# Urea transporter 1 (SLC14A1), Homo sapiens

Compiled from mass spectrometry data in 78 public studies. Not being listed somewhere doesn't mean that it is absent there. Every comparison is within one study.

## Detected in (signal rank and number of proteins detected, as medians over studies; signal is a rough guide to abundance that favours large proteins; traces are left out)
- blood; rank 34 of 3400 (1 study)
- infected red blood cells (Plasmodium falciparum with Homo sapiens); rank 82 of 1900 (1 study)
- brainstem; rank 470 of 4000 (1 study)
- temporal artery; rank 490 of 4200 (1 study)
- olfactory bulb; rank 460 of 3300 (1 study)
- red blood cells; rank 240 of 760 (5 studies, 180 to 380)
- reticulocytes; rank 350 of 1200 (1 study)
- carotid atherosclerotic plaque; rank 700 of 4400 (1 study)
- occipital artery; rank 830 of 4200 (1 study)
- articular chondrocytes; rank 1200 of 7200 (1 study)
- osteoblasts; rank 1400 of 7100 (1 study)
- prostate; rank 1300 of 4700 (2 studies, 1000 to 1500)
- urinary bladder; rank 1100 of 3100 (2 studies, 180 to 2100)
- temporal cortex; rank 1400 of 4800 (2 studies, 740 to 2100)
- substantia nigra; rank 1500 of 5000 (2 studies, 870 to 2100)
- 3D bone model; rank 1200 of 3300 (1 study)
- white matter; rank 1400 of 3600 (3 studies, 360 to 3700)
- valve interstitial cells; rank 2100 of 7600 (1 study)
- MRC-5 cells; rank 1900 of 5900 (1 study)
- thrombus; rank 1100 of 1800 (2 studies, 670 to 1600)
- blood neutrophils; rank 1600 of 3400 (2 studies, 1500 to 1600)
- MRC-5 cells (Homo sapiens with Simian adenovirus Y25 with Severe acute respiratory syndrome coronavirus 2); rank 2100 of 5900 (1 study)
- cerebral cortex; rank 2100 of 5600 (3 studies, 1400 to 3000)
- glioblastoma; rank 1900 of 4300 (2 studies, 1200 to 2600)
- bone marrow reticulocytes; rank 1200 of 1700 (1 study)
- mesenchymal stem cells; rank 1600 of 2700 (1 study)
- thoracic aorta; rank 2500 of 6800 (1 study)
- synovial fibroblasts; rank 2300 of 6000 (1 study)
- frontal cortex; rank 2000 of 4100 (3 studies, 2000 to 2300)
- medulla oblongata; rank 1700 of 2900 (1 study)
- parietal cortex; rank 2000 of 3700 (1 study)
- brain; rank 2300 of 4700 (3 studies, 1800 to 2800)
- tear fluid; rank 1900 of 3200 (2 studies, 1700 to 2100)
- KGN cells; rank 2300 of 4100 (1 study)
- occipital cortex; rank 2300 of 3800 (1 study)
- hippocampus; rank 2600 of 4500 (2 studies, 2400 to 2700)
- renal proximal tubular epithelial cells (Homo sapiens with BK polyomavirus); rank 3100 of 6400 (1 study)
- aortic valve; rank 2500 of 3800 (1 study)
- renal proximal tubular epithelial cells; rank 3200 of 6400 (1 study)
- temporal lobe; rank 2500 of 3800 (1 study)
- LPS141 cells; rank 3400 of 6600 (1 study)
- SK-MEL-147 cells; rank 3700 of 8000 (1 study)
- bone marrow mesenchymal stem cells; rank 3300 of 5500 (2 studies, 2200 to 4500)
- skin tumor; rank 3800 of 6500 (1 study)
- skull; rank 3400 of 5100 (1 study)
- proximal tubular epithelial cells; rank 3800 of 6400 (1 study)
- HT-1080 cells; rank 4400 of 8500 (2 studies, 4000 to 4800)
- SUM159PT cells; rank 3500 of 5300 (1 study)
- AsPC-1 cells; rank 4100 of 6700 (1 study)
- HFFF-TERT fibroblasts (Homo sapiens with Human betaherpesvirus 5); rank 4900 of 7800 (1 study)
- MCF7 cells; rank 5300 of 7800 (1 study)
- prefrontal cortex; rank 5700 of 8500 (1 study)

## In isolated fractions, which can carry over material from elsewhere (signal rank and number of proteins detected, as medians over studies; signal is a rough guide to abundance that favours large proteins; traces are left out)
- red blood cells, membranes; rank 50 of 770 (2 studies, 34 to 66)
- red blood cells, membrane vesicles; rank 38 of 410 (1 study)
- engineered vascular tissue, ECM-enriched extract (guanidine); rank 1700 of 7800 (1 study)
- engineered vascular tissue, soluble extract; rank 1700 of 8100 (1 study)
- spinal cord, synaptoneurosomes; rank 1500 of 5500 (1 study)

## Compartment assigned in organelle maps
- plasma membrane; MRC-5 cells, HFFF2 cells, fibroblasts

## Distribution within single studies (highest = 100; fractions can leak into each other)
- stromal vascular fraction 100, white adipose tissue 70
- SNU-387 cells 100
- SK-MEL-147 cells 100, MCF7 cells 39, LPS141 cells 37, BLM cells 33
- GIN8 cells 100
- GIN8 cells membranes 100, astrocytes membranes 4
- red blood cells 100, reticulocytes 59, bone marrow reticulocytes 8

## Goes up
- everolimus vs DMSO — CT5-3hTERT cancer-associated fibroblast spheroids — 1.6× (n=3)
- omipalisib vs DMSO — CT5-3hTERT cancer-associated fibroblast spheroids — 1.6× (n=3)
- orthochromatic stage vs polychromatophilic stage — FACS-sorted erythroid cells from in vitro differentiation of human CD34+ hematopoietic stem and progenitor cells — 2.5× (n=4)
- cerebral amyloid angiopathy vs non-demented controls (Braak 0-3) — frontal cortex tissue homogenates from human donors — 1.8× (n=5)
- miR-940 overexpression vs control pre-miR transfection — human HT-1080 fibrosarcoma cells — 4.3× (n=4)
- RSL3 vs vehicle (DMSO) — human HT-1080 fibrosarcoma cells — 1.3× (n=3)
- CL1-5 cell line vs CL1-0 cell line — membrane proteins from human lung adenocarcinoma cell lines — quantified only in CL1-5 (n=3)
- elderly vs young — laser-microdissected substantia nigra of human post-mortem brain — 3× (n=7)
- semantic dementia vs non-demented controls — laser-microdissected grey matter of temporal cortex from human post-mortem brain — 5.4× (n=22)
- reconditioning with whole blood vs decellularized — tissue-engineered human veins — 3.6× (n=15)
- MS chronic inactive lesion vs control white matter — laser-microdissected formalin-fixed post-mortem human brain tissue — 5.2× (n=3)

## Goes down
- adipogenic differentiation (14 days) vs undifferentiated — human bone marrow-derived mesenchymal stromal cells expanded in culture — 6.8× (n=5)
- bone marrow (immature) reticulocytes vs circulating reticulocytes — human bone marrow reticulocytes vs human circulating reticulocytes isolated from peripheral blood — 7.6× (n=4)
- NCGC-6782 (1 µM, 24 h) vs DMSO — human HT-1080 cells — 2.2× (n=4)
- large cell carcinoma vs adenocarcinoma — early-stage non-small cell lung cancer tumours — 1.4× (n=22)

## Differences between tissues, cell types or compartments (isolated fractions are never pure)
- adipocyte-fraction EVs vs stromal vascular fraction EVs — Homo sapiens extracellular vesicles — 1.9× lower (n=11)
- density fraction 4 (endo-lysosomal-enriched EVs) vs fraction 1 (plasma membrane-enriched EVs) — extracellular vesicles isolated by density gradient from postmortem brain tissue of individuals with Alzheimer's disease — 3.4× higher (n=8)
- density fraction 7 (mitochondria-enriched EVs) vs fraction 4 (endo-lysosomal-enriched EVs) — extracellular vesicles isolated by density gradient from postmortem brain tissue of individuals with Alzheimer's disease — 1.5× higher (n=8)
- density fraction 8 vs fraction 1 — extracellular vesicles isolated by density gradient from postmortem brain tissue of individuals with Alzheimer's disease — 7.1× higher (n=5)
- isolated cerebral vessels vs bulk cortical tissue — cortical brain tissue of healthy adult humans — 2.2× lower (n=4)
- skull vs vertebra — Homo sapiens — 1.8× higher (n=15)
- fibroblast-like synoviocytes vs mesenchymal stromal cells — Homo sapiens — 14× higher (n=5)

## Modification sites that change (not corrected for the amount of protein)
- S4 phosphorylation (Q13336): orthochromatic stage vs polychromatophilic stage — FACS-sorted erythroid cells from in vitro differentiation of human CD34+ hematopoietic stem and progenitor cells — 7.6× higher (n=4)
- T6 phosphorylation (Q13336): 10% serum (10 min) vs untreated — human cardiac myocytes (HCM) in culture — 14× lower (n=4)